# At3g27350 Transcriptional regulator ATRX-like protein, Arabidopsis thaliana

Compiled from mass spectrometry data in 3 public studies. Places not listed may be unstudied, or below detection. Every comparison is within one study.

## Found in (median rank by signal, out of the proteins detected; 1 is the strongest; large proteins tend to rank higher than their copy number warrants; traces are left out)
• whole plant  rank 5900 of 10000 (1 study)

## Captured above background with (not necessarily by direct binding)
• streptavidin pull-downs from 7-day-old Arabidopsis thaliana seedlings expressing TurboID-Venus-ROP6 vs streptavidin pull-downs from 7-day-old Arabidopsis thaliana seedlings expressing TurboID-YFP; TurboID-ROP6 pull-down vs TurboID-YFP alone, both mock-treated: quantified only in ROP6 mock (n=3)
• miniTurbo proximity-labelling pull-downs from Arabidopsis thaliana seedlings; NRL5-miniTurbo pull-down vs promoter-only YFP-miniTurbo, both on control plates: 4.2-fold (n=6)
• miniTurbo proximity-labelling pull-downs from Arabidopsis thaliana seedlings; NRL5-miniTurbo pull-down vs promoter-only YFP-miniTurbo, both under low water potential: 3.6-fold (n=4)
• miniTurbo proximity-labelling pull-downs from Arabidopsis thaliana seedlings; NRL5 P335L-miniTurbo pull-down vs promoter-only YFP-miniTurbo, both on control plates: 3.3-fold (n=6)